== Immunological synaptosomes versus parental cells: activated mouse CD8+ T-cell blasts (1 to 190 of 1908) ==

Splenic CD8+ T cells from C57BL/6 mice were activated for six days to make T-cell blasts, then exposed for three hours to Sepharose beads coated with anti-CD3/CD28 antibodies. T-cell immunological synaptosomes, vesicles shed at the immune synapse that forms against the beads, were recovered by vortexing and differential and ultracentrifugation, and compared with whole lysates of the same blasts.

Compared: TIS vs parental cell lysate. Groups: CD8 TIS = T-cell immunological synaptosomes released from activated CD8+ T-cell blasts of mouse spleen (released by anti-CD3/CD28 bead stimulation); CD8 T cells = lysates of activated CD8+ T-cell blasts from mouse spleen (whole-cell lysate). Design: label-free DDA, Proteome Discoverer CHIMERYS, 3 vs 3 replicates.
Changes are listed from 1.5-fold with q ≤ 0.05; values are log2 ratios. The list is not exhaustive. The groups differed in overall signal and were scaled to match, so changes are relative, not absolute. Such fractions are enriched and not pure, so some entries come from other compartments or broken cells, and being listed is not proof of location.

Of 3280 proteins tested, 1018 were higher and 890 lower in “CD8 TIS” than in “CD8 T cells”.

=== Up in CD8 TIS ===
Myotubularin-related protein 5 (Sbf1): +9.4, 3/3 agree, q=8e-05; FMR1-interacting protein NUFIP1 (Nufip1): +8.6, 3/3 agree, q=0.0002; Signaling threshold-regulating transmembrane adapter 1 (Sit1): +8.5, 3/3 agree, q=5e-05; T-cell surface glycoprotein CD3 zeta chain (Cd247): +8.4, 3/3 agree, q=4e-05; BAR/IMD domain-containing adapter protein 2 (Baiap2): +8.2, 3/3 agree, q=8e-05; Receptor-type tyrosine-protein phosphatase alpha (Ptpra): +8.1, 3/3 agree, q=3e-05; Charged multivesicular body protein 1B1 (Chmp1b1): +8.0, 3/3 agree, q=9e-05; Leukocyte antigen CD37 (Cd37): +7.5, 3/3 agree, q=6e-05; Isochorismatase domain-containing protein 1 (Isoc1): +7.4, 3/3 agree, q=4e-05; Sodium- and chloride-dependent taurine transporter (Slc6a6): +7.4, 3/3 agree, q=6e-05; Syntaxin-binding protein 2 (Stxbp2): +7.4, 3/3 agree, q=0.0002; T-cell-specific surface glycoprotein CD28 (Cd28): +7.3, 3/3 agree, q=0.0004; T-cell surface glycoprotein CD8 alpha chain (Cd8a): +7.2, 3/3 agree, q=4e-05; Syntenin-1 (Sdcbp): +7.1, 3/3 agree, q=6e-05; Integrin alpha-6 (Itga6): +7.1, 3/3 agree, q=0.0001; CD226 antigen (Cd226): +7.1, 3/3 agree, q=0.0001; Phosphoprotein associated with glycosphingolipid-enriched microdomains 1 (Pag1): +7.1, 3/3 agree, q=0.0002; Presenilin-1 (Psen1): +7.1, 3/3 agree, q=7e-05; T-cell surface glycoprotein CD3 delta chain (Cd3d): +7.1, 3/3 agree, q=2e-05; Protein YIPF3 (Yipf3): +7.0, 3/3 agree, q=0.001; Anoctamin-6 (Ano6): +7.0, 3/3 agree, q=4e-05; Integrin alpha-E (Itgae): +7.0, 3/3 agree, q=3e-05; Monocarboxylate transporter 1 (Slc16a1): +6.9, 3/3 agree, q=6e-05; Syntaxin-4 (Stx4): +6.9, 3/3 agree, q=0.0001; C-C chemokine receptor type 5 (Ccr5): +6.9, 3/3 agree, q=8e-05; Metal cation symporter ZIP8 (Slc39a8): +6.8, 3/3 agree, q=0.0002; Leukosialin (Spn): +6.8, 3/3 agree, q=0.0001; Na(+)/H(+) exchange regulatory cofactor NHE-RF1 (Nherf1): +6.8, 3/3 agree, q=2e-05.
Neurabin-2 (Ppp1r9b): +6.8, 3/3 agree, q=8e-05; T-cell surface antigen CD2 (Cd2): +6.8, 3/3 agree, q=6e-05; Mitochondrial import inner membrane translocase subunit Tim8 B (Timm8b): +6.7, 3/3 agree, q=0.0003; Sodium-coupled neutral amino acid symporter 1 (Slc38a1): +6.7, 3/3 agree, q=0.0002; T-cell receptor alpha chain constant (Trac): +6.7, 3/3 agree, q=0.0001; T-cell surface glycoprotein CD8 beta chain (Cd8b): +6.7, 3/3 agree, q=2e-05; Leukocyte surface antigen CD53 (Cd53): +6.7, 3/3 agree, q=0.0001; SLAM family member 6 (Slamf6): +6.6, 3/3 agree, q=7e-05; C-type lectin domain family 2 member D (Clec2d): +6.6, 3/3 agree, q=9e-05; Proteolipid protein 2 (Plp2): +6.6, 3/3 agree, q=0.0002; TBC1 domain family member 10A (Tbc1d10a): +6.6, 3/3 agree, q=6e-05; T-cell receptor beta-2 chain C region (P01851): +6.6, 3/3 agree, q=2e-05; Complement component receptor 1-like protein (Cr1l): +6.5, 3/3 agree, q=3e-05; Serine/threonine-protein kinase VRK3 (Vrk3): +6.4, 3/3 agree, q=9e-05; Intercellular adhesion molecule 2 (Icam2): +6.4, 3/3 agree, q=2e-05; Ras GTPase-activating protein 3 (Rasa3): +6.4, 3/3 agree, q=2e-05; Tetratricopeptide repeat protein 7A (Ttc7a): +6.4, 3/3 agree, q=3e-05; Ras-related protein R-Ras2 (Rras2): +6.4, 3/3 agree, q=3e-05; V-type immunoglobulin domain-containing suppressor of T-cell activation (Vsir): +6.4, 3/3 agree, q=0.0004.

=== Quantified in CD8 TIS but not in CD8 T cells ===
Cell division cycle-associated protein 2 (Cdca2): 3/3 replicates; Aquaporin-9 (Aqp9): 3/3 replicates; G-protein coupled receptor 183 (Gpr183): 3/3 replicates; Tetraspanin-14 (Tspan14): 3/3 replicates; Zinc transporter ZIP10 (Slc39a10): 3/3 replicates; Tetraspanin-4 (Tspan4): 3/3 replicates; Solute carrier family 52, riboflavin transporter, member 2 (Slc52a2): 3/3 replicates; Ubiquitin-like protein 3 (Ubl3): 3/3 replicates; T-cell receptor beta chain V region C5 (P04213): 3/3 replicates; Integrin alpha-5 (Itga5): 3/3 replicates; N-arachidonyl glycine receptor (Gpr18): 3/3 replicates; Palmitoyltransferase ZDHHC5 (Zdhhc5): 3/3 replicates; Equilibrative nucleoside transporter 2 (Slc29a2): 3/3 replicates.
Tumor necrosis factor receptor superfamily member 1B (Tnfrsf1b): 3/3 replicates; Voltage-gated hydrogen channel 1 (Hvcn1): 3/3 replicates; Afadin (Afdn): 3/3 replicates; Charged multivesicular body protein 1B2 (Chmp1b2): 3/3 replicates; Y+L amino acid transporter 2 (Slc7a6): 3/3 replicates; Guanine nucleotide-binding protein subunit alpha-11 (Gna11): 3/3 replicates; Leukocyte-associated immunoglobulin-like receptor 1 (Lair1): 3/3 replicates; Disintegrin and metalloproteinase domain-containing protein 17 (Adam17): 3/3 replicates; Tyrosine-protein kinase Yes (Yes1): 3/3 replicates; FXYD domain-containing ion transport regulator 5 (Fxyd5): 3/3 replicates; Plexin-A1 (Plxna1): 3/3 replicates; Fibroleukin (Fgl2): 3/3 replicates; Disintegrin and metalloproteinase domain-containing protein 9 (Adam9): 3/3 replicates.
C-C chemokine receptor type 2 (Ccr2): 3/3 replicates; B- and T-lymphocyte attenuator (Btla): 3/3 replicates; Interleukin-18 receptor 1 (Il18r1): 3/3 replicates; Cytokine receptor-like factor 2 (Crlf2): 3/3 replicates; Reduced folate transporter (Slc19a1): 3/3 replicates; Molybdenum cofactor biosynthesis protein 1 (Mocs1): 3/3 replicates; G-protein coupled receptor 68 (Gpr68): 3/3 replicates; Merlin (Nf2): 3/3 replicates; Fidgetin-like protein 1 (Fignl1): 3/3 replicates; ATP-dependent translocase ABCB1 (Abcb1a): 3/3 replicates; T-cell receptor beta chain V region 86T1 (P01735): 3/3 replicates; Leucine-rich repeat flightless-interacting protein 2 (Lrrfip2): 3/3 replicates; Cell adhesion molecule DSCAML1 (Dscaml1): 3/3 replicates.
Sulfhydryl oxidase 1 (Qsox1): 3/3 replicates; Transmembrane protein 237 (Tmem237): 3/3 replicates; Protein CASP (Cux1): 3/3 replicates; Coiled-coil domain-containing protein 50 (Ccdc50): 3/3 replicates; Serine racemase (Srr): 3/3 replicates; Coagulation factor X (F10): 3/3 replicates; Tyrosine-protein kinase Lyn (Lyn): 3/3 replicates; Killer cell lectin-like receptor 7 (Klra7): 3/3 replicates; Tetraspanin-13 (Tspan13): 3/3 replicates.

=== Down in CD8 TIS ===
Complement component 1 Q subcomponent-binding protein, mitochondrial (C1qbp): -9.8, 2/2 agree, q=6e-05; Ribosomal L1 domain-containing protein 1 (Rsl1d1): -9.5, 3/3 agree, q=0.003; Small ribosomal subunit protein mS27 (Mrps27): -9.5, 2/2 agree, q=0.0001; Ras GTPase-activating protein-binding protein 1 (G3bp1): -8.5, 3/3 agree, q=0.0009; Histone H2AX (H2ax): -8.2, 3/3 agree, q=0.001; Histone H1.1 (H1-1): -8.0, 2/2 agree, q=3e-05; Lamina-associated polypeptide 2, isoforms alpha/zeta (Tmpo): -7.7, 3/3 agree, q=0.0007; Tubulin alpha-1A chain (Tuba1a): -7.7, 3/3 agree, q=0.002.
Histone deacetylase 1 (Hdac1): -7.6, 2/2 agree, q=0.0005; Eukaryotic translation initiation factor 1 (Eif1): -7.5, 2/2 agree, q=0.0002; Small nuclear ribonucleoprotein Sm D3 (Snrpd3): -7.4, 3/3 agree, q=8e-05; ATP-dependent RNA helicase DDX24 (Ddx24): -7.3, 3/3 agree, q=0.007; Large ribosomal subunit protein P2 (Rplp2): -7.2, 3/3 agree, q=0.002; Eukaryotic translation initiation factor 3 subunit K (Eif3k): -7.2, 3/3 agree, q=0.03; DNA fragmentation factor subunit alpha (Dffa): -7.2, 3/3 agree, q=0.0002; tRNA (guanine(37)-N(1))-methyltransferase (Trmt5): -7.2, 2/2 agree, q=0.0003.
Large ribosomal subunit protein mL39 (Mrpl39): -7.1, 2/2 agree, q=0.02; Pyridoxal kinase (Pdxk): -7.0, 3/3 agree, q=0.0008; RNA-binding protein 12 (Rbm12): -7.0, 3/3 agree, q=0.01; Large ribosomal subunit protein P1 (Rplp1): -6.9, 3/3 agree, q=6e-05; Regulator of chromosome condensation (Rcc1): -6.9, 2/2 agree, q=0.02; Pre-mRNA-processing factor 6 (Prpf6): -6.9, 3/3 agree, q=0.01; Ribosome production factor 2 homolog (Rpf2): -6.9, 3/3 agree, q=0.02; H/ACA ribonucleoprotein complex subunit 2 (Nhp2): -6.8, 2/2 agree, q=0.0004.
Ras association domain-containing protein 5 (Rassf5): -6.8, 2/2 agree, q=0.001; Phosphoenolpyruvate carboxykinase [GTP], mitochondrial (Pck2): -6.8, 2/2 agree, q=0.0004; Protein virilizer homolog (Virma): -6.8, 3/3 agree, q=0.0003; Multifunctional methyltransferase subunit TRM112-like protein (Trmt112): -6.7, 3/3 agree, q=0.0008; ATPase PAAT (Paat): -6.7, 2/2 agree, q=0.006; NADH dehydrogenase [ubiquinone] 1 alpha subcomplex subunit 9, mitochondrial (Ndufa9): -6.7, 3/3 agree, q=0.002; Coatomer subunit epsilon (Cope): -6.6, 3/3 agree, q=0.0003; Condensin-2 complex subunit G2 (Ncapg2): -6.6, 3/3 agree, q=0.0009.
Leucine-rich repeat serine/threonine-protein kinase 1 (Lrrk1): -6.6, 2/2 agree, q=0.005; Mortality factor 4-like protein 1 (Morf4l1): -6.5, 2/2 agree, q=0.005; Zinc finger CCCH domain-containing protein 15 (Zc3h15): -6.5, 3/3 agree, q=0.0009; Cleavage and polyadenylation specificity factor subunit 6 (Cpsf6): -6.5, 2/2 agree, q=0.02; Small ribosomal subunit protein eS28 (Rps28): -6.4, 3/3 agree, q=0.0004; Small nuclear ribonucleoprotein E (Snrpe): -6.3, 3/3 agree, q=0.002; Methyl-CpG-binding domain protein 2 (Mbd2): -6.2, 2/2 agree, q=0.002; cAMP-dependent protein kinase catalytic subunit alpha (Prkaca): -6.2, 3/3 agree, q=0.0007.
Histone H2A.Z (H2az1): -6.2, 3/3 agree, q=0.006; Proteasome adapter and scaffold protein ECM29 (Ecpas): -6.2, 2/2 agree, q=0.006; Tubulin beta-6 chain (Tubb6): -6.2, 3/3 agree, q=0.0007; Serine/threonine-protein phosphatase 2A catalytic subunit alpha isoform (Ppp2ca): -6.2, 2/2 agree, q=0.002; Nucleolar MIF4G domain-containing protein 1 (Nom1): -6.1, 3/3 agree, q=0.0006; Histone H1.5 (H1-5): -6.1, 3/3 agree, q=2e-05; 26S proteasome non-ATPase regulatory subunit 9 (Psmd9): -6.1, 3/3 agree, q=0.005.

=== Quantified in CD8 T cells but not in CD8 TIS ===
Histone H1.3 (H1-3): 3/3 replicates; Proline-rich protein 11 (Prr11): 3/3 replicates; A-kinase anchor protein 8 (Akap8): 3/3 replicates; Large ribosomal subunit protein eL29 (Rpl29): 3/3 replicates; Bifunctional methylenetetrahydrofolate dehydrogenase/cyclohydrolase, mitochondrial (Mthfd2): 3/3 replicates; Ras GTPase-activating protein-binding protein 2 (G3bp2): 3/3 replicates; 52 kDa repressor of the inhibitor of the protein kinase (Thap12): 3/3 replicates; Cytochrome c, somatic (Cycs): 3/3 replicates; Nuclear pore complex protein Nup214 (Nup214): 3/3 replicates; Short-chain specific acyl-CoA dehydrogenase, mitochondrial (Acads): 3/3 replicates; Small ribosomal subunit protein eS21 (Rps21): 3/3 replicates; WD repeat-containing protein 46 (Wdr46): 3/3 replicates; MKI67 FHA domain-interacting nucleolar phosphoprotein (Nifk): 3/3 replicates; Polyadenylate-binding protein 2 (Pabpn1): 3/3 replicates; N-acylneuraminate cytidylyltransferase (Cmas): 3/3 replicates; Ribosomal RNA-processing protein 7 homolog A (Rrp7a): 3/3 replicates; Sec1 family domain-containing protein 1 (Scfd1): 3/3 replicates; FAST kinase domain-containing protein 4 (Tbrg4): 3/3 replicates; Pre-mRNA 3'-end-processing factor FIP1 (Fip1l1): 3/3 replicates.
Protein SON (Son): 3/3 replicates; Transmembrane 7 superfamily member 3 (Tm7sf3): 3/3 replicates; DNA-directed RNA polymerases I and III subunit RPAC1 (Polr1c): 3/3 replicates; E3 ubiquitin-protein ligase makorin-2 (Mkrn2): 3/3 replicates; Ribonuclease P protein subunit p30 (Rpp30): 3/3 replicates; Protein PML (Pml): 3/3 replicates; Enoyl-CoA hydratase, mitochondrial (Echs1): 3/3 replicates; Nuclear pore complex protein Nup85 (Nup85): 3/3 replicates; U6 snRNA-associated Sm-like protein LSm8 (Lsm8): 3/3 replicates; Nucleolar protein 16 (Nop16): 3/3 replicates; Nucleolar complex protein 2 homolog (Noc2l): 3/3 replicates; GA-binding protein alpha chain (Gabpa): 3/3 replicates; Baculoviral IAP repeat-containing protein 2 (Birc2): 3/3 replicates; Nuclear inhibitor of protein phosphatase 1 (Ppp1r8): 3/3 replicates; Probable U3 small nucleolar RNA-associated protein 11 (Utp11): 3/3 replicates; Probable ATP-dependent RNA helicase DDX52 (Ddx52): 3/3 replicates; U6 snRNA-associated Sm-like protein LSm7 (Lsm7): 3/3 replicates; THO complex subunit 6 homolog (Thoc6): 3/3 replicates; Ribonuclease H2 subunit A (Rnaseh2a): 3/3 replicates.
Protein AATF (Aatf): 3/3 replicates; Translation initiation factor eIF2B subunit alpha (Eif2b1): 3/3 replicates; Succinate dehydrogenase cytochrome b560 subunit, mitochondrial (Sdhc): 3/3 replicates; DNA-directed RNA polymerase II subunit RPB7 (Polr2g): 3/3 replicates; Treacle protein (Tcof1): 3/3 replicates; Cleavage stimulation factor subunit 1 (Cstf1): 3/3 replicates; Chromobox protein homolog 1 (Cbx1): 3/3 replicates; Exosome complex component CSL4 (Exosc1): 3/3 replicates; Polymerase delta-interacting protein 2 (Poldip2): 3/3 replicates; Programmed cell death protein 5 (Pdcd5): 3/3 replicates.

The synaptosome side includes components of the T-cell receptor signalling machinery, including a TCR beta chain, CD3 zeta and delta, CD8 alpha, CD28, CD226, PAG1 and SIT1, along with tetraspanins, ESCRT-III (CHMP1B1) and membrane transporters. Histones, ribosomal, nucleolar and mitochondrial proteins are depleted, consistent with membrane-derived particles that exclude nuclear and mitochondrial material.